== Protein inventory of wild-type Vibrio cholerae cells [1-273 of 2189] ==

Whole cells of a wild-type Vibrio cholerae strain were lysed, digested with trypsin and measured by isobaric-tag (TMT) shotgun proteomics. This strain is the reference for knockouts of the quorum-sensing response regulator LuxO and the alternative sigma factor RpoN (sigma-54), each alone and together with the master quorum-sensing regulator HapR.

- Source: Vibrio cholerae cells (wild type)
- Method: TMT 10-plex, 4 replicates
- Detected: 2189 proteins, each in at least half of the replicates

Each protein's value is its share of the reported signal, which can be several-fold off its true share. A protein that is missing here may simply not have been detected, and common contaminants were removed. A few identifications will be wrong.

rank,gene,accession,description,amount (%)
1,ompU,P0C6Q6,Outer membrane protein U,5.7
2,tufB,Q9KUZ6,Elongation factor Tu-B,3.9
3,htpG,P22359,Chaperone protein HtpG,1.3
4,rpoC,Q9KV29,DNA-directed RNA polymerase subunit beta',1.2
5,groEL1,Q9KNR7,Chaperonin GroEL 1,1.1
6,VC_2414,Q9KPF4,Pyruvate dehydrogenase E1 component,1.1
7,VC_1915,Q9KQT3,30S ribosomal protein S1,0.97
8,fusA2,Q9KPM5,Elongation factor G 2,0.96
9,VC_0731,Q9KTZ9,Alkyl hydroperoxide reductase C,0.82
10,atpA,Q9KNH3,ATP synthase subunit alpha,0.81
11,VC_1069,Q9KT36,Glyceraldehyde-3-phosphate dehydrogenase,0.8
12,glpK,Q9KLJ9,Glycerol kinase,0.79
13,rpsD,Q9KP07,Small ribosomal subunit protein uS4,0.77
14,dnaK,O34241,Chaperone protein DnaK,0.76
15,tsf,Q9KPV3,Elongation factor Ts,0.74
16,rpsC,Q9KNZ0,Small ribosomal subunit protein uS3,0.7
17,rpsI,Q9KUF0,Small ribosomal subunit protein uS9,0.61
18,VC_2000,Q9KQJ8,Glyceraldehyde-3-phosphate dehydrogenase,0.61
19,rpoB,Q9KV30,DNA-directed RNA polymerase subunit beta,0.6
20,VC_A0945,Q9KL05,Maltodextrin-binding protein,0.55
21,VC_1492,Q9KRZ1,Glutamate dehydrogenase,0.55
22,VC_1905,Q9KQU3,Alanine dehydrogenase,0.54
23,rplI,Q9KUY9,Large ribosomal subunit protein bL9,0.54
24,rpsE,Q9KP01,Small ribosomal subunit protein uS5,0.54
25,VC_0604,Q9KUB8,Aconitate hydratase B,0.52
26,lpd,Q9KPF6,Dihydrolipoyl dehydrogenase,0.5
27,lamB,Q56652,Maltoporin,0.49
28,asnS,Q9KSF9,Asparagine--tRNA ligase,0.49
29,rplB,Q9KNY7,Large ribosomal subunit protein uL2,0.47
30,VC_2086,Q9KQB4,Dihydrolipoyllysine-residue succinyltransferase component of 2-oxoglutarate dehydrogenase complex,0.47
31,tig,Q9KQS5,Trigger factor,0.47
32,rpoA,Q9KP08,DNA-directed RNA polymerase subunit alpha,0.45
33,rpsK,P66367,Small ribosomal subunit protein uS11,0.45
34,rplA,Q9KV33,Large ribosomal subunit protein uL1,0.44
35,rplR,Q9KP00,Large ribosomal subunit protein uL18,0.44
36,VC_1866,Q9KQY1,Formate acetyltransferase,0.44
37,pckA,Q9KNK0,Phosphoenolpyruvate carboxykinase (ATP),0.42
38,rplE,Q9KNZ6,Large ribosomal subunit protein uL5,0.42
39,clpB,Q9KU18,Chaperone protein ClpB,0.42
40,rplO,Q9KP03,Large ribosomal subunit protein uL15,0.41
41,VC_1091,Q9KT14,"Oligopeptide ABC transporter, periplasmic oligopeptide-binding protein",0.41
42,rplD,Q9KNY5,Large ribosomal subunit protein uL4,0.41
43,rpsF,Q9KUZ2,Small ribosomal subunit protein bS6,0.4
44,rplU,Q9KUT0,Large ribosomal subunit protein bL21,0.4
45,rplW,Q9KNY6,Large ribosomal subunit protein uL23,0.39
46,VC_0018,Q9KVX0,16 kDa heat shock protein A,0.38
47,rplQ,Q9KP09,Large ribosomal subunit protein bL17,0.37
48,groES1,Q9KNR6,Co-chaperonin GroES 1,0.37
49,rplK,Q9KV34,Large ribosomal subunit protein uL11,0.36
50,VC_2089,Q9KQB1,Succinate dehydrogenase flavoprotein subunit,0.36
51,flaD,P0C6C6,Flagellin D,0.34
52,VC_1141,Q9KSW5,Isocitrate dehydrogenase,0.34
53,VC_2087,Q9KQB3,Oxoglutarate dehydrogenase (succinyl-transferring),0.34
54,rpsJ,Q9KNY3,Small ribosomal subunit protein uS10,0.33
55,VC_0295,Q9KV62,Biotin carboxylase,0.33
56,VC_2213,H9L4R9,Outer membrane protein OmpA,0.33
57,rpsU,P66532,Small ribosomal subunit protein bS21,0.33
58,eno,Q9KPC5,Enolase,0.33
59,VC_0485,Q9KUN0,Pyruvate kinase,0.32
60,rplV,Q9KNY9,Large ribosomal subunit protein uL22,0.31
61,rplM,Q9KUF1,Large ribosomal subunit protein uL13,0.31
62,VC_1872,Q9KQX5,AAA_PrkA domain-containing protein,0.3
63,pta,Q9KT08,Phosphate acetyltransferase,0.3
64,carB,Q9KPH9,Carbamoyl phosphate synthase large chain,0.3
65,rplT,P0A479,Large ribosomal subunit protein bL20,0.3
66,rpsM,Q9KP05,Small ribosomal subunit protein uS13,0.29
67,tkt2,Q9KLW7,Transketolase 2,0.29
68,valS,Q9KP73,Valine--tRNA ligase,0.29
69,VC_2413,Q9KPF5,Acetyltransferase component of pyruvate dehydrogenase complex,0.29
70,VC_0430,Q9KUT5,Immunogenic protein,0.29
71,rpsB,Q9KPV2,Small ribosomal subunit protein uS2,0.27
72,rplC,Q9KNY4,Large ribosomal subunit protein uL3,0.27
73,mdh,Q9KUT3,Malate dehydrogenase,0.27
74,atpD,Q9KNH5,ATP synthase subunit beta,0.27
75,sucD,Q9KQB6,Succinate--CoA ligase,0.26
76,VC_2045,Q9KQF3,Superoxide dismutase,0.26
77,VC_0706,Q9KU23,"Sigma-54 modulation protein, putative",0.26
78,kbl,Q9KL61,2-amino-3-ketobutyrate coenzyme A ligase,0.26
79,ileS,Q9KU47,Isoleucine--tRNA ligase,0.26
80,gpmI,Q9KV22,"2,3-bisphosphoglycerate-independent phosphoglycerate mutase",0.26
81,pgk,P0C6Q3,Phosphoglycerate kinase,0.26
82,nutA,Q9KQ30,5'-nucleotidase,0.24
83,gyrA,Q9KSJ8,DNA gyrase subunit A,0.24
84,VC_1068,Q9KT37,"Transcriptional regulator, ArsR family",0.24
85,rpsN,Q9KNZ7,Small ribosomal subunit protein uS14,0.24
86,VC_2092,Q9KQA8,Citrate synthase,0.24
87,rplN,Q9KNZ4,Large ribosomal subunit protein uL14,0.24
88,VC_0171,Q9KVH5,"Peptide ABC transporter, periplasmic peptide-binding protein",0.24
89,VC_2033,Q9KQG5,Aldehyde-alcohol dehydrogenase,0.24
90,VC_0968,Q9KTD4,Cysteine synthase,0.24
91,rpmB,Q9KVC8,Large ribosomal subunit protein bL28,0.23
92,VC_2161,Q9KQ43,Methyl-accepting chemotaxis protein,0.23
93,VC_2698,Q9KNN3,Aspartate ammonia-lyase,0.22
94,pnp,Q9KU76,Polyribonucleotide nucleotidyltransferase,0.22
95,ftsH,Q9KU86,ATP-dependent zinc metalloprotease FtsH,0.22
96,nqrF,Q9X4Q8,Na(+)-translocating NADH-quinone reductase subunit F,0.22
97,lon,Q9KQS8,Lon protease,0.22
98,rplP,Q9KNZ1,Large ribosomal subunit protein uL16,0.21
99,sucC,Q9KQB5,Succinate--CoA ligase [ADP-forming] subunit beta,0.21
100,infB,Q9KU80,Translation initiation factor IF-2,0.21
101,ackA1,Q9KT07,Acetate kinase 1,0.21
102,rplF,Q9KNZ9,Large ribosomal subunit protein uL6,0.21
103,rpmA,Q9KUS9,Large ribosomal subunit protein bL27,0.21
104,frr,Q9KPV5,Ribosome-recycling factor,0.2
105,pheT,Q9KSN6,Phenylalanine--tRNA ligase beta subunit,0.2
106,rpsL,Q9KUZ9,Small ribosomal subunit protein uS12,0.2
107,VC_2614,Q9KNW6,Cyclic AMP receptor protein,0.2
108,prs,Q9KQ22,Ribose-phosphate pyrophosphokinase,0.2
109,fabV,Q9KRA3,Enoyl-[acyl-carrier-protein] reductase [NADH] 1,0.2
110,pyrG,Q9KPC4,CTP synthase,0.19
111,nqrA,Q9KPS1,Na(+)-translocating NADH-quinone reductase subunit A,0.19
112,rpsR,Q9KUZ0,Small ribosomal subunit protein bS18,0.19
113,rpsO,Q9KU77,Small ribosomal subunit protein uS15,0.19
114,glyA1,Q9KTG1,Serine hydroxymethyltransferase 1,0.19
115,VC_A0898,Q9KL50,"6-phosphogluconate dehydrogenase, decarboxylating",0.18
116,VC_1854,Q9KQZ3,"Porin, putative",0.18
117,rpoD,Q9KUK1,RNA polymerase sigma factor RpoD,0.18
118,fusA1,Q9KUZ7,Elongation factor G 1,0.18
119,VC_1325,Q9KSD3,Autoinducer 2-binding periplasmic protein LuxP,0.18
120,hutU,Q9KSQ3,Urocanate hydratase,0.18
121,iscS,Q9KTY2,Cysteine desulfurase IscS,0.18
122,VC_0244,Q9KVA5,Perosamine synthase,0.18
123,aspS,Q9KSU0,Aspartate--tRNA ligase,0.18
124,rplJ,Q9KV32,Large ribosomal subunit protein uL10,0.18
125,secB,Q9KNS8,Protein-export protein SecB,0.18
126,VC_0972,Q9KTD0,"Porin, putative",0.18
127,rpsQ,Q9KNZ3,Small ribosomal subunit protein uS17,0.18
128,tolC,Q9K2Y1,Outer membrane protein TolC,0.17
129,VC_1144,Q9KSW2,"ATP-dependent Clp protease, ATP-binding subunit ClpA",0.17
130,VC_A0987,Q9KKW3,Phosphoenolpyruvate synthase,0.17
131,VC_0965,Q9KTD7,Phosphoenolpyruvate-protein phosphotransferase,0.17
132,lysS,Q9KU60,Lysine--tRNA ligase,0.17
133,fabG,Q9KQH7,3-oxoacyl-[acyl-carrier-protein] reductase FabG,0.17
134,rpsG,Q9KUZ8,Small ribosomal subunit protein uS7,0.17
135,VC_A0843,Q9KLA3,Glyceraldehyde 3-phosphate dehydrogenase,0.17
136,tnaA,Q9KN05,Tryptophanase,0.17
137,hslU,Q9KNQ7,ATP-dependent protease ATPase subunit HslU,0.17
138,VC_2059,Q9KQE1,Purine-binding chemotaxis protein CheW,0.17
139,VC_1256,Q9KSK0,Ribonucleoside-diphosphate reductase,0.16
140,leuS,Q9KTE6,Leucine--tRNA ligase,0.16
141,VC_1304,Q9KSF2,Fumarate hydratase class I,0.16
142,alaS,Q56648,Alanine--tRNA ligase,0.16
143,rpsH,Q9KNZ8,Small ribosomal subunit protein uS8,0.16
144,guaB,Q9KTW3,Inosine-5'-monophosphate dehydrogenase,0.16
145,VC_0964,Q9KTD8,"PTS system, glucose-specific IIA component",0.16
146,rplS,Q9KUF7,Large ribosomal subunit protein bL19,0.16
147,gltX,P0C6Q1,Glutamate--tRNA ligase,0.15
148,nqrC,P0C6E0,Na(+)-translocating NADH-quinone reductase subunit C,0.15
149,glyS,Q9KVW8,Glycine--tRNA ligase beta subunit,0.15
150,rpmE,Q9KNQ2,Large ribosomal subunit protein bL31,0.15
151,groEL2,Q9KLC6,Chaperonin GroEL 2,0.15
152,gmd,Q06952,"GDP-mannose 4,6-dehydratase",0.15
153,VC_0566,Q9KUF5,Periplasmic serine endoprotease DegP-like,0.15
154,mreB,H9L4S9,Cell shape-determining protein MreB,0.15
155,glnAv,Q9KNJ2,Glutamine synthetase,0.15
156,VC_A0013,Q9KNF1,"Alpha-1,4 glucan phosphorylase",0.15
157,rne,Q9KQG8,Ribonuclease E,0.15
158,VC_1362,Q9KS97,"Amino acid ABC transporter, periplasmic amino acid-binding protein",0.14
159,katG,Q9KRS6,Catalase-peroxidase,0.14
160,VC_0251,Q9KV99,Acyl protein synthase/acyl-CoA reductase RfbN,0.14
161,ppa,Q9KP34,Inorganic pyrophosphatase,0.14
162,VC_A0130,Q9KN35,Autoinducer 2-binding periplasmic protein LuxP,0.14
163,secA,Q9KPH4,Protein translocase subunit SecA,0.14
164,guaA,Q9KTW2,GMP synthase [glutamine-hydrolyzing],0.14
165,VC_1918,Q9KQT0,Peptidyl-prolyl cis-trans isomerse D,0.14
166,bipA,Q9KNJ4,50S ribosomal subunit assembly factor BipA,0.14
167,accD,Q9KTA3,Acetyl-coenzyme A carboxylase carboxyl transferase subunit beta,0.14
168,grcA,Q9KPK6,Autonomous glycyl radical cofactor,0.14
169,luxS,Q9KUG4,S-ribosylhomocysteine lyase,0.14
170,accA,Q9KPW8,Acetyl-coenzyme A carboxylase carboxyl transferase subunit alpha,0.14
171,VC_2656,Q9KNS5,Fumarate reductase flavoprotein subunit,0.13
172,VC_2013,Q9KQI5,PTS system glucose-specific EIICB component,0.13
173,VC_2305,Q9KPR1,Outer membrane protein OmpK,0.13
174,rnr,Q9KNY1,Ribonuclease R,0.13
175,pgi,Q9KUY4,Glucose-6-phosphate isomerase,0.13
176,metK,Q9KUP3,S-adenosylmethionine synthase,0.13
177,btuB,Q9KVI9,Vitamin B12 transporter BtuB,0.13
178,VC_1126,Q9KSY0,Adenylosuccinate lyase,0.13
179,VC_1034,Q9KT71,Uridine phosphorylase,0.13
180,VC_0620,Q9KUA3,"Peptide ABC transporter, periplasmic peptide-binding protein",0.13
181,pepA,P0C6E1,Cytosol aminopeptidase,0.13
182,VC_2562,Q9KP17,"2`,3`-cyclic-nucleotide 2`-phosphodiesterase",0.13
183,VC_A0657,Q9KLT4,Glycerol-3-phosphate dehydrogenase,0.13
184,VC_0354,Q9KV04,Peptidyl-prolyl cis-trans isomerase,0.13
185,hflC,Q9KV08,Protein HflC,0.13
186,VC_2063,Q9KQD7,Phosphorelay protein LuxU,0.12
187,VC_1904,Q9KQU4,Leucine-responsive regulatory protein,0.12
188,deoC,Q9KPL7,Deoxyribose-phosphate aldolase,0.12
189,purL,Q9KTN2,Phosphoribosylformylglycinamidine synthase,0.12
190,dnaJ,O34242,Chaperone protein DnaJ,0.12
191,rfbB,Q06951,Phosphomannomutase,0.12
192,hemL,Q9KU97,"Glutamate-1-semialdehyde 2,1-aminomutase",0.12
193,metQ,Q9KTJ7,Probable D-methionine-binding lipoprotein MetQ,0.12
194,atpF,Q9KNH1,ATP synthase subunit b,0.12
195,tal,Q9KLW8,Transaldolase,0.12
196,zwf,Q9KL52,Glucose-6-phosphate 1-dehydrogenase,0.12
197,VC_0188,Q9KVF8,Oligopeptidase A,0.12
198,VC_1494,Q9KRY9,Aminopeptidase N,0.12
199,nusA,Q9KU81,Transcription termination/antitermination protein NusA,0.11
200,serS,Q9KSZ6,Serine--tRNA ligase,0.11
201,grpE,O30862,Protein GrpE,0.11
202,thrS,Q9KMN7,Threonine--tRNA ligase,0.11
203,VC_1414,Q9KS46,Metal-dependent carboxypeptidase,0.11
204,rfbA,Q07024,Putative mannose-1-phosphate guanylyltransferase,0.11
205,asd1,Q9KQG2,Aspartate-semialdehyde dehydrogenase 1,0.11
206,hldD,Q06963,ADP-L-glycero-D-manno-heptose-6-epimerase,0.11
207,VC_A0563,Q9KM26,NAD(P) transhydrogenase subunit alpha,0.11
208,ettA,Q9KU31,Energy-dependent translational throttle protein EttA,0.11
209,VC_1890,Q9KQV8,NADH dehydrogenase,0.11
210,VC_2681,Q9KNQ0,"Malate oxidoreductase, putative",0.11
211,VC_A0747,Q9KLJ7,Glycerol-3-phosphate dehydrogenase,0.11
212,glmS,Q9KUM8,Glutamine--fructose-6-phosphate aminotransferase [isomerizing],0.11
213,hflK,Q9KV09,Protein HflK,0.11
214,glnS,Q9KTA6,Glutamine--tRNA ligase,0.11
215,VC_1425,Q9KS36,Putrescine-binding periplasmic protein,0.11
216,maeA,Q9KSR8,NAD-dependent malic enzyme,0.11
217,rho,Q9KV50,Transcription termination factor Rho,0.11
218,flaC,P0C6C5,Flagellin C,0.11
219,rpsP,Q9KUG0,Small ribosomal subunit protein bS16,0.11
220,yidC,Q9KVY4,Membrane protein insertase YidC,0.11
221,VC_0911,Q9KTJ1,Trehalose-6-phosphate hydrolase,0.11
222,glmM,Q9KU84,Phosphoglucosamine mutase,0.11
223,metG,Q9KT69,Methionine--tRNA ligase,0.1
224,rpmG,Q9KVC7,Large ribosomal subunit protein bL33,0.1
225,dapB,Q9KPH7,4-hydroxy-tetrahydrodipicolinate reductase,0.1
226,VC_0576,Q9KUE5,Stringent starvation protein A,0.1
227,VC_0573,Q9KUE8,Ubiquinol-cytochrome c reductase iron-sulfur subunit,0.1
228,VC_0947,Q9KTF5,Serine-type D-Ala-D-Ala carboxypeptidase,0.099
229,VC_0910,Q9KTJ2,"PTS system, trehalose-specific IIBC component",0.099
230,VC_A0184,Q9KMY2,Cold shock DNA-binding domain protein,0.099
231,gyrB,Q9KVX3,DNA gyrase subunit B,0.097
232,argD,Q9KNW2,Acetylornithine aminotransferase,0.097
233,proS,Q9KTM7,Proline--tRNA ligase,0.096
234,secD,Q9KTY7,Protein translocase subunit SecD,0.096
235,VC_2202,Q9KQ05,Chemotaxis protein CheV,0.093
236,deoB,Q9KPL9,Phosphopentomutase,0.092
237,mukB,Q9KRC8,Chromosome partition protein MukB,0.092
238,VC_2279,Q9KPT3,Aminoacyl-histidine dipeptidase,0.092
239,VC_1209,Q9KSP7,Elongation factor P-like protein,0.092
240,gpt,Q9KPT5,Xanthine-guanine phosphoribosyltransferase,0.091
241,fabH1,Q9KQH5,Beta-ketoacyl-[acyl-carrier-protein] synthase III 1,0.091
242,tpiA,Q9KNR1,Triosephosphate isomerase,0.091
243,ompV,P06111,Outer membrane protein OmpV,0.091
244,bamA,Q9KPW0,Outer membrane protein assembly factor BamA,0.091
245,adk,Q9KTB7,Adenylate kinase,0.091
246,rpsS,Q9KNY8,Small ribosomal subunit protein uS19,0.09
247,VC_A0014,Q9KNF0,4-alpha-glucanotransferase,0.09
248,speA,Q9KLD1,Biosynthetic arginine decarboxylase,0.09
249,atpH,Q9KNH2,ATP synthase subunit delta,0.088
250,VC_2716,Q9KNL6,S1 motif domain-containing protein,0.088
251,pfkA,Q9KNP2,ATP-dependent 6-phosphofructokinase,0.088
252,VC_1844,Q9KR03,"Cytochrome d ubiquinol oxidase, subunit I",0.087
253,flaA,P0C6C3,Flagellin A,0.086
254,sthA,P50529,Soluble pyridine nucleotide transhydrogenase,0.086
255,VC_0478,Q9KUN7,Fructose-bisphosphate aldolase,0.085
256,gloA,Q9KT93,Probable lactoylglutathione lyase,0.085
257,rpiA,Q9KP93,Ribose-5-phosphate isomerase A,0.084
258,miaB,Q9KTE0,tRNA-2-methylthio-N(6)-dimethylallyladenosine synthase,0.084
259,VC_0209,Q9KVD7,YicC family protein,0.084
260,VC_0010,Q9KVX8,"Amino acid ABC transporter, periplasmic amino acid-binding portion",0.084
261,tolB,Q9KR11,Tol-Pal system protein TolB,0.083
262,topA,Q9KRB2,DNA topoisomerase 1,0.083
263,hutH,Q9KSQ4,Histidine ammonia-lyase,0.083
264,VC_A0006,Q9KNF8,Probable transcriptional regulatory protein VC_A0006,0.082
265,VC_0245,Q9KVA4,RfbG protein,0.082
266,pepB,Q9KTX5,Peptidase B,0.082
267,murA,Q9KP62,UDP-N-acetylglucosamine 1-carboxyvinyltransferase,0.081
268,glgC1,Q9KRB5,Glucose-1-phosphate adenylyltransferase 1,0.081
269,rpmH,Q9KVY1,Large ribosomal subunit protein bL34,0.081
270,gmhA,Q9KPY2,Phosphoheptose isomerase,0.08
271,VC_1621,Q9KRL6,Agglutination protein,0.08
272,atpE,Q9KNH0,ATP synthase subunit c,0.079
273,pheS,Q9KSN7,Phenylalanine--tRNA ligase alpha subunit,0.078

The most abundant proteins are the major porin OmpU, elongation factor Tu, chaperones such as HtpG, GroEL and DnaK, RNA polymerase subunits and many ribosomal proteins, as expected for growing bacterial cells. Maltose-uptake proteins (maltoporin and maltodextrin-binding protein) and glycerol kinase are also well represented, which may reflect the carbon sources in the growth medium.